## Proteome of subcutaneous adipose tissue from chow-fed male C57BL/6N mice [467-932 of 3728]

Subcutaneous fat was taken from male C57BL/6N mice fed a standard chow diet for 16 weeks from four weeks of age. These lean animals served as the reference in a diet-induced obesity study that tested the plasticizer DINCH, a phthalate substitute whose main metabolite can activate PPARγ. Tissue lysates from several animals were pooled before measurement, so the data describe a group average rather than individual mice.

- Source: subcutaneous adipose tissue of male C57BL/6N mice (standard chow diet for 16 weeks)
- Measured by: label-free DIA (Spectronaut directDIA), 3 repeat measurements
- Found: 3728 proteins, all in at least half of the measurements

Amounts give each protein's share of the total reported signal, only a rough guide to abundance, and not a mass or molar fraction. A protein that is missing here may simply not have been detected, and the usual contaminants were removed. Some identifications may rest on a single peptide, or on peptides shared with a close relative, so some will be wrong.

Ckmt2 (Creatine kinase S-type, mitochondrial): 0.016%; Aco1 (Cytoplasmic aconitate hydratase): 0.016%; Khsrp (Far upstream element-binding protein 2): 0.016%; Oxct1 (Succinyl-CoA:3-ketoacid coenzyme A transferase 1, mitochondrial): 0.016%; Ighv1-62-3 (Ig heavy chain V region 1-62-3): 0.016%; Samhd1 (Deoxynucleoside triphosphate triphosphohydrolase SAMHD1): 0.016%; Col6a1 (Collagen alpha-1(VI) chain): 0.016%; Pnpla2 (Patatin-like phospholipase domain-containing protein 2): 0.016%; Psmc4 (26S proteasome regulatory subunit 6B): 0.016%; Csad (Cysteine sulfinic acid decarboxylase): 0.016%; Klhl41 (Kelch-like protein 41): 0.016%; Adh1 (Alcohol dehydrogenase 1): 0.016%; Ca2 (Carbonic anhydrase 2): 0.016%; Ampd1 (AMP deaminase 1): 0.016%; Ube2n (Ubiquitin-conjugating enzyme E2 N): 0.016%; Dbt (Lipoamide acyltransferase component of branched-chain alpha-keto acid dehydrogenase complex, mitochondrial): 0.016%; She (SH2 domain-containing adapter protein E): 0.016%.
Srm (Spermidine synthase): 0.016%; Speg (Striated muscle-specific serine/threonine-protein kinase): 0.016%; Wdr1 (WD repeat-containing protein 1): 0.015%; Suox (Sulfite oxidase, mitochondrial): 0.015%; Ugp2 (UTP--glucose-1-phosphate uridylyltransferase): 0.015%; Dnaja2 (DnaJ homolog subfamily A member 2): 0.015%; Chchd3 (MICOS complex subunit Mic19): 0.015%; Txnrd1 (Thioredoxin reductase 1, cytoplasmic): 0.015%; Hsd17b4 (Peroxisomal multifunctional enzyme type 2): 0.015%; Pck1 (Phosphoenolpyruvate carboxykinase, cytosolic [GTP]): 0.015%; Myoz3 (Myozenin-3): 0.015%; Lrp1 (Prolow-density lipoprotein receptor-related protein 1): 0.015%; Ptges3 (Prostaglandin E synthase 3): 0.015%; Kpnb1 (Importin subunit beta-1): 0.015%; Arpc4 (Actin-related protein 2/3 complex subunit 4): 0.015%; Hnrnpd (Heterogeneous nuclear ribonucleoprotein D0): 0.015%; Pccb (Propionyl-CoA carboxylase beta chain, mitochondrial): 0.015%.
Tns1 (Tensin-1): 0.015%; Tmem109 (Voltage-gated monoatomic cation channel TMEM109): 0.015%; Cbr3 (Carbonyl reductase [NADPH] 3): 0.015%; Nampt (Nicotinamide phosphoribosyltransferase): 0.015%; Vat1 (Synaptic vesicle membrane protein VAT-1 homolog): 0.015%; Mgst1 (Microsomal glutathione S-transferase 1): 0.015%; Serpinh1 (Serpin H1): 0.015%; Rps28 (Small ribosomal subunit protein eS28): 0.015%; Pcbd1 (Pterin-4-alpha-carbinolamine dehydratase): 0.015%; Eif4b (Eukaryotic translation initiation factor 4B): 0.015%; Idh3g (Isocitrate dehydrogenase [NAD] subunit gamma 1, mitochondrial): 0.015%; Slc27a1 (Long-chain fatty acid transport protein 1): 0.015%; Septin8 (Septin-8): 0.015%; Uqcrc2 (Cytochrome b-c1 complex subunit 2, mitochondrial): 0.015%; Otub1 (Ubiquitin thioesterase OTUB1): 0.015%; Eif5a (Eukaryotic translation initiation factor 5A-1): 0.015%; Col4a2 (Collagen alpha-2(IV) chain): 0.015%.
Rida (2-iminobutanoate/2-iminopropanoate deaminase): 0.015%; Retn (Resistin): 0.014%; Dmd (Dystrophin): 0.014%; Myom1 (Myomesin-1): 0.014%; Hmgb1 (High mobility group protein B1): 0.014%; Esyt2 (Extended synaptotagmin-2): 0.014%; Ube2l3 (Ubiquitin-conjugating enzyme E2 L3): 0.014%; Capn2 (Calpain-2 catalytic subunit): 0.014%; Aldh4a1 (Delta-1-pyrroline-5-carboxylate dehydrogenase, mitochondrial): 0.014%; Etfdh (Electron transfer flavoprotein-ubiquinone oxidoreductase, mitochondrial): 0.014%; Hnrnpc (Heterogeneous nuclear ribonucleoproteins C1/C2): 0.014%; Plbd2 (Putative phospholipase B-like 2): 0.014%; Pls3 (Plastin-3): 0.014%; Cct8 (T-complex protein 1 subunit theta): 0.014%; Pafah1b1 (Platelet-activating factor acetylhydrolase IB subunit beta): 0.014%; Cdv3 (Protein CDV3): 0.014%; Rab5c (Ras-related protein Rab-5C): 0.014%.
Psma4 (Proteasome subunit alpha type-4): 0.014%; Capza2 (F-actin-capping protein subunit alpha-2): 0.014%; Snrpg (Small nuclear ribonucleoprotein G): 0.014%; Acyp2 (Acylphosphatase-2): 0.014%; Eif2s1 (Eukaryotic translation initiation factor 2 subunit 1): 0.014%; Sars1 (Serine--tRNA ligase, cytoplasmic): 0.014%; Apoa2 (Apolipoprotein A-II): 0.014%; Dpep1 (Dipeptidase 1): 0.014%; Dag1 (Dystroglycan 1): 0.014%; Get3 (ATPase GET3): 0.014%; Pdhx (Pyruvate dehydrogenase protein X component, mitochondrial): 0.014%; Myot (Myotilin): 0.014%; P01843 (Ig lambda-1 chain C region): 0.014%; Itih2 (Inter-alpha-trypsin inhibitor heavy chain H2): 0.014%; Spta1 (Spectrin alpha chain, erythrocytic 1): 0.014%; Sec31a (Protein transport protein Sec31A): 0.014%; Atp6v1a (V-type proton ATPase catalytic subunit A): 0.013%.
Hspa4 (Heat shock 70 kDa protein 4): 0.013%; Sri (Sorcin): 0.013%; Pdlim5 (PDZ and LIM domain protein 5): 0.013%; Mocs3 (Adenylyltransferase and sulfurtransferase MOCS3): 0.013%; Rab1a (Ras-related protein Rab-1A): 0.013%; Epb41l2 (Band 4.1-like protein 2): 0.013%; Ca1 (Carbonic anhydrase 1): 0.013%; Tinagl1 (Tubulointerstitial nephritis antigen-like): 0.013%; Oat (Ornithine aminotransferase, mitochondrial): 0.013%; Adrm1 (Proteasomal ubiquitin receptor ADRM1): 0.013%; Adss1 (Adenylosuccinate synthetase isozyme 1): 0.013%; Inhca (Inhibitor of carbonic anhydrase): 0.013%; Lypla1 (Acyl-protein thioesterase 1): 0.013%; Kctd12 (BTB/POZ domain-containing protein KCTD12): 0.013%; Dnajb11 (DnaJ homolog subfamily B member 11): 0.013%; Itgb1 (Integrin beta-1): 0.013%; Arf3 (ADP-ribosylation factor 3): 0.013%.
Mccc2 (Methylcrotonoyl-CoA carboxylase beta chain, mitochondrial): 0.013%; Mylk2 (Myosin light chain kinase 2, skeletal/cardiac muscle): 0.013%; Cops5 (COP9 signalosome complex subunit 5): 0.013%; Bpgm (Bisphosphoglycerate mutase): 0.013%; Anpep (Aminopeptidase N): 0.013%; Rbp4 (Retinol-binding protein 4): 0.013%; Tma7 (Translation machinery-associated protein 7): 0.013%; Pvalb (Parvalbumin alpha): 0.013%; Acaca (Acetyl-CoA carboxylase 1): 0.013%; Ddx1 (ATP-dependent RNA helicase DDX1): 0.013%; Rps3 (Small ribosomal subunit protein uS3): 0.013%; Acat2 (Acetyl-CoA acetyltransferase, cytosolic): 0.013%; H1-2 (Histone H1.2): 0.013%; Pdcd6ip (Programmed cell death 6-interacting protein): 0.013%; Coro1b (Coronin-1B): 0.013%; Sfpq (Splicing factor, proline- and glutamine-rich): 0.013%; Rbbp9 (Serine hydrolase RBBP9): 0.012%.
Nagk (N-acetyl-D-glucosamine kinase): 0.012%; Ap1b1 (AP-1 complex subunit beta-1): 0.012%; Cpq (Carboxypeptidase Q): 0.012%; Hsd11b1 (11-beta-hydroxysteroid dehydrogenase 1): 0.012%; Prx (Periaxin): 0.012%; Tbca (Tubulin-specific chaperone A): 0.012%; Hnrnpf (Heterogeneous nuclear ribonucleoprotein F): 0.012%; Chmp4b (Charged multivesicular body protein 4b): 0.012%; Cyc1 (Cytochrome c1, heme protein, mitochondrial): 0.012%; Mtf2 (Metal-response element-binding transcription factor 2): 0.012%; Atic (Bifunctional purine biosynthesis protein ATIC): 0.012%; Acot1 (Acyl-coenzyme A thioesterase 1): 0.012%; Cyp2e1 (Cytochrome P450 2E1): 0.012%; Acad9 (Complex I assembly factor ACAD9, mitochondrial): 0.012%; Actn4 (Alpha-actinin-4): 0.012%; Slc1a5 (Neutral amino acid transporter B(0)): 0.012%; Srsf3 (Serine/arginine-rich splicing factor 3): 0.012%.
Actr3 (Actin-related protein 3): 0.012%; Isg15 (Ubiquitin-like protein ISG15): 0.012%; Arpc3 (Actin-related protein 2/3 complex subunit 3): 0.012%; Ace (Angiotensin-converting enzyme): 0.012%; Secisbp2l (Selenocysteine insertion sequence-binding protein 2-like): 0.012%; Ndufs2 (NADH dehydrogenase [ubiquinone] iron-sulfur protein 2, mitochondrial): 0.012%; Gpt (Alanine aminotransferase 1): 0.012%; Tnnc2 (Troponin C, skeletal muscle): 0.012%; Ehd1 (EH domain-containing protein 1): 0.012%; Atp5pd (ATP synthase peripheral stalk subunit d, mitochondrial): 0.012%; Atp1a2 (Sodium/potassium-transporting ATPase subunit alpha-2): 0.012%; Psmb7 (Proteasome subunit beta type-7): 0.012%; Rps27l (Small ribosomal subunit protein eS27-like): 0.012%; Mtap (S-methyl-5'-thioadenosine phosphorylase): 0.012%; Pacsin2 (Protein kinase C and casein kinase substrate in neurons protein 2): 0.012%; Txnl1 (Thioredoxin-like protein 1): 0.012%; Nme2 (Nucleoside diphosphate kinase B): 0.012%.
Hagh (Hydroxyacylglutathione hydrolase, mitochondrial): 0.012%; Rrbp1 (Ribosome-binding protein 1): 0.012%; Rac1 (Ras-related C3 botulinum toxin substrate 1): 0.012%; Rpn1 (Dolichyl-diphosphooligosaccharide--protein glycosyltransferase subunit 1): 0.012%; Cpne1 (Copine-1): 0.012%; Pnpo (Pyridoxine-5'-phosphate oxidase): 0.012%; Erp44 (Endoplasmic reticulum resident protein 44): 0.012%; Copb2 (Coatomer subunit beta'): 0.012%; Glud1 (Glutamate dehydrogenase 1, mitochondrial): 0.011%; Dguok (Deoxyguanosine kinase, mitochondrial): 0.011%; Tmem43 (Transmembrane protein 43): 0.011%; Itih4 (Inter alpha-trypsin inhibitor, heavy chain 4): 0.011%; Psme1 (Proteasome activator complex subunit 1): 0.011%; Hacd2 (Very-long-chain (3R)-3-hydroxyacyl-CoA dehydratase 2): 0.011%; Ppp1ca (Serine/threonine-protein phosphatase PP1-alpha catalytic subunit): 0.011%; Sod1 (Superoxide dismutase [Cu-Zn]): 0.011%; Ppp1r7 (Protein phosphatase 1 regulatory subunit 7): 0.011%.
Vtn (Vitronectin): 0.011%; Acsf2 (Medium-chain acyl-CoA ligase ACSF2, mitochondrial): 0.011%; H2az1 (Histone H2A.Z): 0.011%; Tmod1 (Tropomodulin-1): 0.011%; Rack1 (Small ribosomal subunit protein RACK1): 0.011%; Spr (Sepiapterin reductase): 0.011%; Septin7 (Septin-7): 0.011%; Idh2 (Isocitrate dehydrogenase [NADP], mitochondrial): 0.011%; Aldh1a7 (Aldehyde dehydrogenase, cytosolic 1): 0.011%; Clybl (Citramalyl-CoA lyase, mitochondrial): 0.011%; H1-5 (Histone H1.5): 0.011%; Rsu1 (Ras suppressor protein 1): 0.011%; Rpl22 (Large ribosomal subunit protein eL22): 0.011%; Cpn2 (Carboxypeptidase N subunit 2): 0.011%; Gmpr (GMP reductase 1): 0.011%; Pnp (Purine nucleoside phosphorylase): 0.011%; Vps26a (Vacuolar protein sorting-associated protein 26A): 0.011%.
Tbcb (Tubulin-folding cofactor B): 0.011%; Plaat3 (Phospholipase A and acyltransferase 3): 0.011%; H2-Ab1 (H-2 class II histocompatibility antigen, A beta chain): 0.011%; Acot2 (Acyl-coenzyme A thioesterase 2, mitochondrial): 0.011%; Sh3glb1 (Endophilin-B1): 0.011%; Gstm2 (Glutathione S-transferase Mu 2): 0.011%; Mvp (Major vault protein): 0.011%; Arcn1 (Coatomer subunit delta): 0.011%; Rplp1 (Large ribosomal subunit protein P1): 0.011%; Hspb1 (Heat shock protein beta-1): 0.011%; Lrpap1 (Alpha-2-macroglobulin receptor-associated protein): 0.011%; Oplah (5-oxoprolinase): 0.011%; C4bpa (C4b-binding protein): 0.011%; Hnrnpab (Heterogeneous nuclear ribonucleoprotein A/B): 0.011%; Igkv6-17 (Immunoglobulin kappa chain variable 6-17): 0.011%; P01675 (Ig kappa chain V-VI region XRPC 44): 0.011%; P01634 (Ig kappa chain V-V region MOPC 21): 0.011%.
Apobec2 (C->U-editing enzyme APOBEC-2): 0.011%; Rpia (Ribose-5-phosphate isomerase): 0.011%; Cyb5b (Cytochrome b5 type B): 0.011%; Cd300lg (CMRF35-like molecule 9): 0.011%; Prkcsh (Glucosidase 2 subunit beta): 0.011%; Ubxn1 (UBX domain-containing protein 1): 0.011%; Tubb2a (Tubulin beta-2A chain): 0.011%; Ndufs5 (NADH dehydrogenase [ubiquinone] iron-sulfur protein 5): 0.011%; Mars1 (Methionine--tRNA ligase, cytoplasmic): 0.011%; Cpa3 (Mast cell carboxypeptidase A): 0.011%; Ddah1 (N(G),N(G)-dimethylarginine dimethylaminohydrolase 1): 0.011%; Ppib (Peptidyl-prolyl cis-trans isomerase B): 0.011%; Xdh (Xanthine dehydrogenase/oxidase): 0.01%; Gars1 (Glycine--tRNA ligase): 0.01%; Rps12 (Small ribosomal subunit protein eS12): 0.01%; Apeh (Acylamino-acid-releasing enzyme): 0.01%; Eci1 (Enoyl-CoA delta isomerase 1, mitochondrial): 0.01%.
Cbx1 (Chromobox protein homolog 1): 0.01%; Psmb4 (Proteasome subunit beta type-4): 0.01%; Psma3 (Proteasome subunit alpha type-3): 0.01%; Psmb1 (Proteasome subunit beta type-1): 0.01%; Hint1 (Adenosine 5'-monophosphoramidase HINT1): 0.01%; Itga7 (Integrin alpha-7): 0.01%; Atp1a1 (Sodium/potassium-transporting ATPase subunit alpha-1): 0.01%; Dctn3 (Dynactin subunit 3): 0.01%; Apmap (Adipocyte plasma membrane-associated protein): 0.01%; Rps11 (Small ribosomal subunit protein uS17): 0.01%; Ddx39b (Spliceosome RNA helicase Ddx39b): 0.01%; Hmgcl (Hydroxymethylglutaryl-CoA lyase, mitochondrial): 0.01%; Aldob (Fructose-bisphosphate aldolase B): 0.01%; Slc25a20 (Mitochondrial carnitine/acylcarnitine carrier protein): 0.01%; Lap3 (Cytosol aminopeptidase): 0.01%; Calm1 (Calmodulin-1): 0.01%; H2-D1 (H-2 class I histocompatibility antigen, D-B alpha chain): 0.01%.
Pon3 (Serum paraoxonase/lactonase 3): 0.01%; Tln2 (Talin-2): 0.01%; Ctss (Cathepsin S): 0.01%; Ahsg (Alpha-2-HS-glycoprotein): 0.01%; Sar1b (Small COPII coat GTPase SAR1B): 0.01%; Cmpk2 (UMP-CMP kinase 2, mitochondrial): 0.01%; Bpnt1 (3'(2'),5'-bisphosphate nucleotidase 1): 0.01%; Bcam (Basal cell adhesion molecule): 0.01%; Baz2a (Bromodomain adjacent to zinc finger domain protein 2A): 0.01%; Actn2 (Alpha-actinin-2): 0.01%; C8g (Complement component C8 gamma chain): 0.0099%; Ddx3x (ATP-dependent RNA helicase DDX3X): 0.0099%; Naca (Nascent polypeptide-associated complex subunit alpha, muscle-specific form): 0.0099%; Pakap (PALM2-AKAP2 fusion protein): 0.0099%; Iqgap1 (Ras GTPase-activating-like protein IQGAP1): 0.0099%; Lgals3 (Galectin-3): 0.0099%; Napa (Alpha-soluble NSF attachment protein): 0.0099%.
Inmt (Indolethylamine N-methyltransferase): 0.0098%; F2 (Prothrombin): 0.0098%; Cpne3 (Copine-3): 0.0098%; Ptbp1 (Polypyrimidine tract-binding protein 1): 0.0098%; Pmpcb (Mitochondrial-processing peptidase subunit beta): 0.0098%; Rab8a (Ras-related protein Rab-8A): 0.0097%; Glod4 (Glyoxalase domain-containing protein 4): 0.0097%; Cttn (Src substrate cortactin): 0.0097%; Gys1 (Glycogen [starch] synthase, muscle): 0.0096%; Pglyrp2 (N-acetylmuramoyl-L-alanine amidase): 0.0096%; Anxa7 (Annexin A7): 0.0096%; Rbm3 (RNA-binding protein 3): 0.0096%; Cct2 (T-complex protein 1 subunit beta): 0.0096%; Ddost (Dolichyl-diphosphooligosaccharide--protein glycosyltransferase 48 kDa subunit): 0.0096%; P01806 (Ig heavy chain V region 441): 0.0096%; Prdx4 (Peroxiredoxin-4): 0.0095%; Serpinf2 (Alpha-2-antiplasmin): 0.0095%.
Art3 (Ecto-ADP-ribosyltransferase 3): 0.0095%; Plac8 (Placenta-specific gene 8 protein): 0.0095%; Dars1 (Aspartate--tRNA ligase, cytoplasmic): 0.0095%; Abhd5 (1-acylglycerol-3-phosphate O-acyltransferase ABHD5): 0.0095%; Csrp1 (Cysteine and glycine-rich protein 1): 0.0095%; Rtn3 (Reticulon-3): 0.0095%; Thrap3 (Thyroid hormone receptor-associated protein 3): 0.0095%; Ube2k (Ubiquitin-conjugating enzyme E2 K): 0.0095%; Afm (Afamin): 0.0095%; Dpp3 (Dipeptidyl peptidase 3): 0.0095%; Parva (Alpha-parvin): 0.0095%; Rpl13 (Large ribosomal subunit protein eL13): 0.0095%; Mat2b (Methionine adenosyltransferase 2 subunit beta): 0.0094%; Cand1 (Cullin-associated NEDD8-dissociated protein 1): 0.0094%; Ldhb (L-lactate dehydrogenase B chain): 0.0094%; Sugt1 (Protein SGT1 homolog): 0.0094%; Mrc1 (Macrophage mannose receptor 1): 0.0094%.
Nap1l1 (Nucleosome assembly protein 1-like 1): 0.0094%; Tpd52l2 (Tumor protein D54): 0.0094%; Ppp1cc (Serine/threonine-protein phosphatase PP1-gamma catalytic subunit): 0.0094%; Phkb (Phosphorylase b kinase regulatory subunit beta): 0.0093%; Myl2 (Myosin regulatory light chain 2, ventricular/cardiac muscle isoform): 0.0093%; Entpd2 (Ectonucleoside triphosphate diphosphohydrolase 2): 0.0093%; Ugdh (UDP-glucose 6-dehydrogenase): 0.0093%; Lamp5 (Lysosome-associated membrane glycoprotein 5): 0.0093%; Carnmt1 (Carnosine N-methyltransferase): 0.0093%; Atp5me (ATP synthase F(0) complex subunit e, mitochondrial): 0.0093%; Fmod (Fibromodulin): 0.0091%; Slc3a2 (Amino acid transporter heavy chain SLC3A2): 0.0091%; Nln (Neurolysin, mitochondrial): 0.0091%; Sub1 (Activated RNA polymerase II transcriptional coactivator p15): 0.0091%; Coro1c (Coronin-1C): 0.0091%; Elavl1 (ELAV-like protein 1): 0.0091%; Mapk1 (Mitogen-activated protein kinase 1): 0.009%.
Acy3 (N-acyl-aromatic-L-amino acid amidohydrolase (carboxylate-forming)): 0.009%; Cct3 (T-complex protein 1 subunit gamma): 0.009%; Acaa1a (3-ketoacyl-CoA thiolase A, peroxisomal): 0.009%; Cbr2 (Carbonyl reductase [NADPH] 2): 0.009%; Gyg1 (Glycogenin-1): 0.009%; Itpa (Inosine triphosphate pyrophosphatase): 0.009%; Eea1 (Early endosome antigen 1): 0.009%; Elob (Elongin-B): 0.009%; Rps4x (Small ribosomal subunit protein eS4): 0.0089%; Hars1 (Histidine--tRNA ligase, cytoplasmic): 0.0089%; Ablim1 (Actin-binding LIM protein 1): 0.0089%; Col18a1 (Collagen alpha-1(XVIII) chain): 0.0089%; Ndufa10 (NADH dehydrogenase [ubiquinone] 1 alpha subcomplex subunit 10, mitochondrial): 0.0089%; Eif6 (Eukaryotic translation initiation factor 6): 0.0089%; Mdp1 (Magnesium-dependent phosphatase 1): 0.0089%; Ttc3 (E3 ubiquitin-protein ligase TTC3): 0.0089%; Bcap31 (B-cell receptor-associated protein 31): 0.0089%.
Psat1 (Phosphoserine aminotransferase): 0.0088%; Coq9 (Ubiquinone biosynthesis protein COQ9, mitochondrial): 0.0088%; Ndufv1 (NADH dehydrogenase [ubiquinone] flavoprotein 1, mitochondrial): 0.0088%; Cyfip2 (Cytoplasmic FMR1-interacting protein 2): 0.0088%; Chdh (Choline dehydrogenase, mitochondrial): 0.0088%; Uap1l1 (UDP-N-acetylhexosamine pyrophosphorylase-like protein 1): 0.0088%; Coa7 (Cytochrome c oxidase assembly factor 7): 0.0088%; Twf1 (Twinfilin-1): 0.0088%; Hsd17b8 ((3R)-3-hydroxyacyl-CoA dehydrogenase): 0.0088%; Bgn (Biglycan): 0.0088%; Psmb10 (Proteasome subunit beta type-10): 0.0087%; Lgalsl (Galectin-related protein): 0.0087%; Cpt2 (Carnitine O-palmitoyltransferase 2, mitochondrial): 0.0087%; Mbnl1 (Muscleblind-like protein 1): 0.0087%; Rps3a (Small ribosomal subunit protein eS1): 0.0087%; Paip1 (Polyadenylate-binding protein-interacting protein 1): 0.0087%; Pts (6-pyruvoyl tetrahydrobiopterin synthase): 0.0087%.
Cd9 (CD9 antigen): 0.0087%; Rnf114 (E3 ubiquitin-protein ligase RNF114): 0.0086%; Cryz (Quinone oxidoreductase): 0.0086%; Gcn1 (Stalled ribosome sensor GCN1): 0.0086%; Rps26 (Small ribosomal subunit protein eS26): 0.0086%; Rpsa (Small ribosomal subunit protein uS2): 0.0086%; Snd1 (Staphylococcal nuclease domain-containing protein 1): 0.0086%; Ctsa (Lysosomal protective protein): 0.0085%; Rps7 (Small ribosomal subunit protein eS7): 0.0085%; Ptpa (Serine/threonine-protein phosphatase 2A activator): 0.0085%; Rab3d (Ras-related protein Rab-3D): 0.0085%; Qsox1 (Sulfhydryl oxidase 1): 0.0085%; Hspa12a (Heat shock 70 kDa protein 12A): 0.0085%; Fkbp3 (Peptidyl-prolyl cis-trans isomerase FKBP3): 0.0085%; Ahcyl1 (S-adenosylhomocysteine hydrolase-like protein 1): 0.0085%; Lpp (Lipoma-preferred partner homolog): 0.0085%; Gng5 (Guanine nucleotide-binding protein G(I)/G(S)/G(O) subunit gamma-5): 0.0084%.
Synm (Synemin): 0.0084%; Acyp1 (Acylphosphatase-1): 0.0084%; Lta4h (Leukotriene A-4 hydrolase): 0.0084%; Anxa11 (Annexin A11): 0.0084%; Aqp1 (Aquaporin-1): 0.0084%; Pfn2 (Profilin-2): 0.0084%; Cd163 (Scavenger receptor cysteine-rich type 1 protein M130): 0.0084%; Rab7a (Ras-related protein Rab-7a): 0.0084%; Psmc3 (26S proteasome regulatory subunit 6A): 0.0084%; Fbln5 (Fibulin-5): 0.0084%; Rpl7 (Large ribosomal subunit protein uL30): 0.0083%; Clic1 (Chloride intracellular channel protein 1): 0.0083%; Cct6a (T-complex protein 1 subunit zeta): 0.0083%; P01672 (Ig kappa chain V-III region PC 7940): 0.0083%; Gnas (Guanine nucleotide-binding protein G(s) subunit alpha isoforms short): 0.0083%; Hprt1 (Hypoxanthine-guanine phosphoribosyltransferase): 0.0083%; Txn (Thioredoxin): 0.0083%.
Galm (Galactose mutarotase): 0.0083%; Vdac3 (Non-selective voltage-gated ion channel VDAC3): 0.0083%; Add3 (Gamma-adducin): 0.0082%; Ddb1 (DNA damage-binding protein 1): 0.0082%; Dynll2 (Dynein light chain 2, cytoplasmic): 0.0082%; Fscn1 (Fascin): 0.0082%; Lama1 (Laminin subunit alpha-1): 0.0082%; Tubb6 (Tubulin beta-6 chain): 0.0082%; Myh11 (Myosin-11): 0.0082%; Chpt1 (Cholinephosphotransferase 1): 0.0082%; Rhoa (Transforming protein RhoA): 0.0082%; Ndufb11 (NADH dehydrogenase [ubiquinone] 1 beta subcomplex subunit 11, mitochondrial): 0.0082%; Ruvbl2 (RuvB-like 2): 0.0082%; Stom (Stomatin): 0.0082%; Dctn6 (Dynactin subunit 6): 0.0081%; Appl1 (DCC-interacting protein 13-alpha): 0.0081%; Ppp2r2a (Serine/threonine-protein phosphatase 2A 55 kDa regulatory subunit B alpha isoform): 0.0081%.
Sord (Sorbitol dehydrogenase): 0.0081%; Myh10 (Myosin-10): 0.0081%; Eml2 (Echinoderm microtubule-associated protein-like 2): 0.0081%; Tax1bp3 (Tax1-binding protein 3): 0.008%; Phkg1 (Phosphorylase b kinase gamma catalytic chain, skeletal muscle/heart isoform): 0.008%; Psmd9 (26S proteasome non-ATPase regulatory subunit 9): 0.008%; Ddx17 (Probable ATP-dependent RNA helicase DDX17): 0.008%; Tcp1 (T-complex protein 1 subunit alpha): 0.008%; Erp29 (Endoplasmic reticulum resident protein 29): 0.008%; Cops6 (COP9 signalosome complex subunit 6): 0.008%; Ntan1 (Protein N-terminal asparagine amidohydrolase): 0.008%; Fermt2 (Fermitin family homolog 2): 0.0079%; Ola1 (Obg-like ATPase 1): 0.0079%; Cct5 (T-complex protein 1 subunit epsilon): 0.0079%; Mthfd1 (C-1-tetrahydrofolate synthase, cytoplasmic): 0.0079%; Hnrnpl (Heterogeneous nuclear ribonucleoprotein L): 0.0079%; Immt (MICOS complex subunit Mic60): 0.0079%.
Cma1 (Chymase): 0.0079%; Trap1 (Heat shock protein 75 kDa, mitochondrial): 0.0079%; Rps18 (Small ribosomal subunit protein uS13): 0.0079%; Csde1 (Cold shock domain-containing protein E1): 0.0078%; Macroh2a1 (Core histone macro-H2A.1): 0.0078%; Cox5a (Cytochrome c oxidase subunit 5A, mitochondrial): 0.0078%; Pabpc1 (Polyadenylate-binding protein 1): 0.0078%; Hibch (3-hydroxyisobutyryl-CoA hydrolase, mitochondrial): 0.0078%; Crat (Carnitine O-acetyltransferase): 0.0078%; Por (NADPH--cytochrome P450 reductase): 0.0078%; Ufm1 (Ubiquitin-fold modifier 1): 0.0078%; Cops4 (COP9 signalosome complex subunit 4): 0.0077%; Sorbs3 (Vinexin): 0.0077%; Akr1b8 (Aldose reductase-related protein 2): 0.0077%; Pdlim3 (PDZ and LIM domain protein 3): 0.0077%; Myh3 (Myosin-3): 0.0077%; Col6a2 (Collagen alpha-2(VI) chain): 0.0077%.
Uqcrq (Cytochrome b-c1 complex subunit 8): 0.0077%; Ctsc (Dipeptidyl peptidase 1): 0.0077%; Galk1 (Galactokinase): 0.0077%; Ndrg2 (Protein NDRG2): 0.0077%; Capg (Macrophage-capping protein): 0.0077%; Prkar2a (cAMP-dependent protein kinase type II-alpha regulatory subunit): 0.0077%; Rps8 (Small ribosomal subunit protein eS8): 0.0076%; Ryr1 (Ryanodine receptor 1): 0.0076%; Ptgr2 (Prostaglandin reductase 2): 0.0076%; Nucks1 (Nuclear ubiquitous casein and cyclin-dependent kinase substrate 1): 0.0076%; Gns (N-acetylglucosamine-6-sulfatase): 0.0076%; Cfl2 (Cofilin-2): 0.0076%; Rbbp4 (Histone-binding protein RBBP4): 0.0076%; Hexa (Beta-hexosaminidase subunit alpha): 0.0076%; Tmpo (Lamina-associated polypeptide 2, isoforms alpha/zeta): 0.0076%; Slc4a1 (Band 3 anion transport protein): 0.0076%; Prpf19 (Pre-mRNA-processing factor 19): 0.0076%.
Acaa1b (3-ketoacyl-CoA thiolase B, peroxisomal): 0.0075%; Mup3 (Major urinary protein 3): 0.0075%; Lamtor4 (Ragulator complex protein LAMTOR4): 0.0075%; Nptn (Neuroplastin): 0.0075%; Lamp2 (Lysosome-associated membrane glycoprotein 2): 0.0075%; Esd (S-formylglutathione hydrolase): 0.0075%; Uchl1 (Ubiquitin carboxyl-terminal hydrolase isozyme L1): 0.0075%; Gamt (Guanidinoacetate N-methyltransferase): 0.0075%; Dtd2 (D-aminoacyl-tRNA deacylase 2): 0.0075%; Hnrnpu (Heterogeneous nuclear ribonucleoprotein U): 0.0075%; Acad8 (Isobutyryl-CoA dehydrogenase, mitochondrial): 0.0074%; Fus (RNA-binding protein FUS): 0.0074%; Npl (N-acetylneuraminate lyase): 0.0074%; Adh7 (All-trans-retinol dehydrogenase [NAD(+)] ADH7): 0.0074%; Nudt5 (ADP-sugar pyrophosphatase): 0.0074%; Ndufa4 (Cytochrome c oxidase subunit NDUFA4): 0.0074%; Gnai1 (Guanine nucleotide-binding protein G(i) subunit alpha-1): 0.0074%.
Sgcd (Delta-sarcoglycan): 0.0073%; Trappc3 (Trafficking protein particle complex subunit 3): 0.0073%; Gpld1 (Phosphatidylinositol-glycan-specific phospholipase D): 0.0073%; Atp2b4 (Plasma membrane calcium-transporting ATPase 4): 0.0073%; Snx6 (Sorting nexin-6): 0.0073%; Capza1 (F-actin-capping protein subunit alpha-1): 0.0073%; Hnrnpul2 (Heterogeneous nuclear ribonucleoprotein U-like protein 2): 0.0073%.